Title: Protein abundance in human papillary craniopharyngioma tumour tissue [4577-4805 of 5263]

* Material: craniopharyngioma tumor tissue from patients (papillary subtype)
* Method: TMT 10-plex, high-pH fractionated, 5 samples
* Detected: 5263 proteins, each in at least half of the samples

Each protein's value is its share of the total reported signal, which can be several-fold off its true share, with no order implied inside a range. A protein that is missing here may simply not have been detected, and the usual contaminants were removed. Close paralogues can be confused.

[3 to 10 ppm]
Id	Protein
A0A1U9XBC0	Mediator of DNA damage checkpoint protein 1
A8K2F6	cDNA FLJ75621, highly similar to Homo sapiens arrestin domain containing 4 (ARRDC4), mRNA
A8K2Z3	cDNA FLJ76092, highly similar to Homo sapiens 5'-nucleotidase, cytosolic II-like 1 (NT5C2L1), mRNA
A8K3Q9	cDNA FLJ76611, highly similar to Homo sapiens ribosomal protein L14 (RPL14), mRNA
A8K3Z5	Nucleoporin NUP53
A8K5M7	cDNA FLJ76303, highly similar to Homo sapiens armadillo repeat containing, X-linked 2 (ARMCX2), mRNA
A8K6Q3	cDNA FLJ75880, highly similar to Homo sapiens synaptic vesicle glycoprotein 2A (SV2A), mRNA
A8K874	cDNA FLJ77588, highly similar to Homo sapiens MAK10 homolog, amino-acid N-acetyltransferase subunit, (S. cerevisiae) (MAK10), mRNA
A8K8X0	cDNA FLJ75187, highly similar to Homo sapiens nap1 P120
A8KAN3	cDNA FLJ77226, highly similar to Homo sapiens p21 activated kinase 1B (PAK1B) mRNA
ABCG2	ABCG2 protein
ABHD17B	Alpha/beta hydrolase domain-containing protein 17B
ACAD10	Acyl-CoA dehydrogenase family member 10
ADAMTSL1	ADAMTS-like protein 1
ADSL	Adenylosuccinate lyase
AGA	N(4)-(beta-N-acetylglucosaminyl)-L-asparaginase
AIDA	Axin interactor, dorsalization-associated protein
ANKRD28	Serine/threonine-protein phosphatase 6 regulatory ankyrin repeat subunit A
ARAF	V-raf murine sarcoma 3611 viral oncogene-like protein isoform 2
ARHGAP9	Rho GTPase activating protein 9, isoform CRA_a
ARHGEF10	Rho guanine nucleotide exchange factor 10
ARHGEF6	Rho guanine nucleotide exchange factor 6
ARID2	AT-rich interactive domain-containing protein 2
ARIH1	E3 ubiquitin-protein ligase ARIH1
ARRDC1	Arrestin domain-containing protein 1
ASCC2	Activating signal cointegrator 1 complex subunit 2
ATP2B2	Calcium-transporting ATPase
AVP	Arginine vasopressin isoform A
B2R7Y0	cDNA, FLJ93654, highly similar to Homo sapiens serpin peptidase inhibitor, clade B (ovalbumin), member 2 (SERPINB2), mRNA
B2RE48	cDNA, FLJ96928, highly similar to Homo sapiens candidate tumor suppressor protein (LOC57107), mRNA
B3GALT6	Beta-1,3-galactosyltransferase 6
B3KPM6	cDNA FLJ31963 fis, clone NT2RP7007610, highly similar to Homo sapiens DDHD domain containing 2 (DDHD2), mRNA
B3KPV9	cDNA FLJ32326 fis, clone PROST2004332, highly similar to Brain-specific angiogenesis inhibitor1-associated protein 2
B3KTA5	cDNA FLJ37943 fis, clone CTONG2008621, highly similar to Syntaxin-17
B4DSS4	Constitutive coactivator of peroxisome proliferator-activated receptor gamma
B4E0L0	cDNA FLJ54030, highly similar to Polymerase delta-interacting protein 3
B7Z451	cDNA FLJ56371, highly similar to Arachidonate 15-lipoxygenase (EC 1.13.11.33)
B7ZB64	cDNA, FLJ79428, highly similar to Homo sapiens microtubule-associated protein 7 (MAP7), mRNA
BBS2	Bardet-Biedl syndrome 2 protein homolog
BBS7	BBSome complex member BBS7
C14orf172	tRNA (adenine(58)-N(1))-methyltransferase catalytic subunit TRMT61A
C2CD2L	Phospholipid transfer protein C2CD2L
C9orf125	Chromosome 9 open reading frame 125, isoform CRA_a
CALCOCO2	Calcium-binding and coiled-coil domain-containing protein 2
CC2D1B	Coiled-coil and C2 domain-containing protein 1B
CCDC124	Coiled-coil domain-containing protein 124
CDK105	TGF beta-inducible nuclear protein 1
CDS1	Phosphatidate cytidylyltransferase
CEP110	Centrosomal protein 110kDa
CHCHD4	Coiled-coil-helix-coiled-coil-helix domain containing 4, isoform CRA_b
CHPF2	Chondroitin sulfate glucuronyltransferase
CMTR1	Cap-specific mRNA (nucleoside-2'-O-)-methyltransferase 1
CNPY4	Protein canopy homolog 4
COL6A6	Collagen alpha-6(VI) chain
COMMD10	COMM domain-containing protein 10
COMMD6	COMM domain-containing protein 6
COQ5	2-methoxy-6-polyprenyl-1,4-benzoquinol methylase, mitochondrial
COQ6	Ubiquinone biosynthesis monooxygenase COQ6, mitochondrial
CORO2B	Coronin-2B
CPEB2	Cytoplasmic polyadenylation element-binding protein 2
CPPED1	Serine/threonine-protein phosphatase CPPED1
CRYM	Ketimine reductase mu-crystallin
CSF1R	Macrophage colony-stimulating factor 1 receptor
CSGALNACT2	Chondroitin sulfate N-acetylgalactosaminyltransferase 2
CTNND2	Catenin delta-2
CUL7	Cullin-7
CYP4F11	Cytochrome P450 4F11
DDR2	Discoidin domain-containing receptor 2
DDX39A	ATP-dependent RNA helicase DDX39A
DDX50	ATP-dependent RNA helicase DDX50
DENND4C	DENN domain-containing protein 4C
DEPTOR	DEP domain-containing mTOR-interacting protein
DIP2C	Disco-interacting protein 2 homolog C
DIPK2A	Divergent protein kinase domain 2A
DKFZp686M0430	Uncharacterized protein DKFZp686M0430
DKK1	Dickkopf-like protein 1
DLG2	Disks large homolog 2
DNAJC7	DnaJ homolog subfamily C member 7
DOCK10	Dedicator of cytokinesis protein 10
DUSP23	Dual specificity protein phosphatase 23
EED	Polycomb protein EED
EGLN1	Egl nine homolog 1
ELMO3	Engulfment and cell motility protein 3
EMP3	Epithelial membrane protein 3
EP400	E1A-binding protein p400
ESAM	Endothelial cell-selective adhesion molecule
F8A1	40-kDa huntingtin-associated protein
FAM136A	Protein FAM136A
FARP2	FERM, ARHGEF and pleckstrin domain-containing protein 2
FHIP2A	FHF complex subunit HOOK interacting protein 2A
FLJ00382	FLJ00382 protein
FMO3	Flavin-containing monooxygenase
FOXK1	Forkhead box protein K1
FPGT-TNNI3K	FPGT-TNNI3K readthrough
FSD1L	FSD1-like protein
FTS	Fused toes homolog (Mouse), isoform CRA_c
GALNT6	Polypeptide N-acetylgalactosaminyltransferase
GALT	Galactose-1-phosphate uridylyltransferase
GIMAP8	GTPase IMAP family member 8
GNA14	Guanine nucleotide-binding protein subunit alpha-14
GNB3	Guanine nucleotide-binding protein G(I)/G(S)/G(T) subunit beta-3
GPC6	Glypican-6
GRK6	G protein-coupled receptor kinase 6
GSPT1	Eukaryotic peptide chain release factor GTP-binding subunit ERF3A
hCG_1821276	HCG1821276, isoform CRA_a
HDDC2	5'-deoxynucleotidase HDDC2
HECTD1	E3 ubiquitin-protein ligase HECTD1
HRBL	HIV-1 Rev binding protein-like
I6NLS4	Phosphodiesterase
IFT122	Intraflagellar transport protein 122 homolog
IFT27	Intraflagellar transport protein 27 homolog
IGFBP2	Insulin-like growth factor-binding protein 2
INHBE	Inhibin beta E chain
IRGQ	IRGQ protein
KCNMA1	Calcium-activated potassium channel subunit alpha-1
KLC3	Kinesin light chain 3
LAIR1	Leukocyte-associated immunoglobulin-like receptor 1
LETMD1	LETM1 domain-containing protein 1
LGALS9B	Galectin-9B
LRRC17	Leucine-rich repeat-containing protein 17
LTBP3	Latent-transforming growth factor beta-binding protein 3
LY6H	Lymphocyte antigen 6H
MADH5	Mothers against decapentaplegic homolog
MANBA	Beta-mannosidase
MCM3AP	Germinal-center associated nuclear protein
MED24	Mediator of RNA polymerase II transcription subunit 24
MED8	Mediator of RNA polymerase II transcription subunit 8
METRN	Meteorin
MGC16169	Uncharacterized protein
MLC1	Megalencephalic leukoencephalopathy with subcortical cysts 1, isoform CRA_a
MON2	Protein MON2 homolog
MORC2	ATPase MORC2
MSRB2	Methionine-R-sulfoxide reductase B2, mitochondrial
NBEA	Neurobeachin
NDUFAF7	Protein arginine methyltransferase NDUFAF7, mitochondrial
NEDD4L	E3 ubiquitin-protein ligase NEDD4-like
NHSL3	NHS-like protein 3
NIPAL2	NIPA-like protein 2
NQO1	NAD(P)H dehydrogenase [quinone] 1
NUB1	NEDD8 ultimate buster 1
NUP153	Nuclear pore complex protein Nup153
OPHN1	Oligophrenin-1
OTUD4	OTU domain-containing protein 4
OXT	Oxytocin, prepro-(Neurophysin I)
P4HA1	Prolyl 4-hydroxylase subunit alpha-1
P4HTM	Transmembrane prolyl 4-hydroxylase
PALS2	Protein PALS2
PARP16	Protein mono-ADP-ribosyltransferase PARP16
PBDC1	Protein PBDC1
PCID2	PCI domain-containing protein 2
PCM1	Pericentriolar material 1, isoform CRA_a
PDZD11	PDZ domain-containing protein 11
PFDN4	Prefoldin subunit 4
PGLYRP1	Peptidoglycan recognition protein 1
PLBD2	Putative phospholipase B-like 2
PLCB4	1-phosphatidylinositol 4,5-bisphosphate phosphodiesterase beta-4
POLR2D	Polymerase (RNA) II (DNA directed) polypeptide D, isoform CRA_a
POLR3D	DNA-directed RNA polymerase III subunit RPC4
POP1	Processing of 1, ribonuclease P/MRP subunit (S. cerevisiae)
PPIE	Peptidyl-prolyl cis-trans isomerase E
PRDM2	PR domain containing 2, with ZNF domain, isoform CRA_b
PRRC2C	Protein PRRC2C
PSME3	Proteasome activator complex subunit 3
Q5TZZ7	Proopiomelanocortin (Adrenocorticotropin/ beta-lipotropin/ alpha-melanocyte stimulating hormone/ beta-melanocyte stimulating hormone/ beta-endorphin)
Q6ZQN2	cDNA FLJ46846 fis, clone UTERU3004635, moderately similar to Neuroblast differentiation associated protein AHNAK
Q8N2E5	Protein Wnt
Q8NEJ1	Ig-like domain-containing protein
RAB43	Ras-related protein Rab-43
RAF3	Ribonuclease A F3
RALGAPA1	Ral GTPase-activating protein subunit alpha-1
RANBP3	Ran-binding protein 3
RAP2C	Ras-related protein Rap-2c
RCL1	RNA 3'-terminal phosphate cyclase-like protein
RCOR1	REST corepressor 1
ROGDI	Protein rogdi homolog
RPE	Ribulose-phosphate 3-epimerase
RPP30	Ribonuclease P protein subunit p30
RPP40	Ribonuclease P protein subunit p40
RRP1B	Ribosomal RNA processing protein 1 homolog B
SCOC	Short coiled-coil protein
SDK2	Protein sidekick-2
SEZ6L2	Seizure 6-like protein 2
SF4	Splicing factor 4
SIPA1L2	Signal-induced proliferation-associated 1-like protein 2
SIRT2	NAD-dependent protein deacetylase sirtuin-2
SLC26A11	Sodium-independent sulfate anion transporter
SLC30A5	Proton-coupled zinc antiporter SLC30A5
SMC5	Structural maintenance of chromosomes protein 5
SMG1	Serine/threonine-protein kinase SMG1
SMNDC1	Survival of motor neuron-related-splicing factor 30
SMYD5	Protein-lysine N-trimethyltransferase SMYD5
SNAP91	Clathrin coat assembly protein AP180
SNCG	Gamma-synuclein
SNTA1	Alpha-1-syntrophin
SPATS2L	SPATS2-like protein
SPECC1	Spectrin domain with coiled-coils 1, isoform CRA_a
STRN	Striatin
SYDE1	Rho GTPase-activating protein SYDE1
TAF2	Transcription initiation factor TFIID subunit 2
TAOK1	TAO kinase 1, isoform CRA_a
TAOK2	Serine/threonine-protein kinase TAO2
TDRKH	Tudor and KH domain-containing protein
TEFM	Transcription elongation factor, mitochondrial
TGFB1I1	Transforming growth factor beta-1-induced transcript 1 protein
TGFB2	Transforming growth factor beta-2 proprotein
TGFBR3L	Transforming growth factor-beta receptor type 3-like protein
THSD7A	Thrombospondin type-1 domain-containing protein 7A
TMCC3	Transmembrane and coiled-coil domain protein 3
TMEM175	Endosomal/lysosomal proton channel TMEM175
TMEM63C	Transmembrane protein 63C, isoform CRA_a
TOR3A	Torsin family 3, member A, isoform CRA_b
TRIM3	Tripartite motif-containing protein 3
TRIP10	Cdc42-interacting protein 4
TRPM7	Transient receptor potential cation channel, subfamily M, member 7, isoform CRA_a
TSR1	Pre-rRNA-processing protein TSR1 homolog
TTC17	Tetratricopeptide repeat protein 17
TTC8	Tetratricopeptide repeat protein 8
UBE3C	Ubiquitin-protein ligase E3C
UBE4A	Ubiquitin conjugation factor E4 A
UNK	RING finger protein unkempt homolog
VAMP3	VAMP3 protein
VPS37B	Vacuolar protein sorting 37B (Yeast), isoform CRA_b
WDR35	WD repeat-containing protein 35
WDR75	WD repeat-containing protein 75
WNT3A	Protein Wnt-3a
YIF1B	Protein YIF1B
ZMYND10	Zinc finger MYND domain-containing protein 10
ZNF346	Zinc finger protein 346
ZNFX1	Zinc finger, NFX1-type containing 1, isoform CRA_b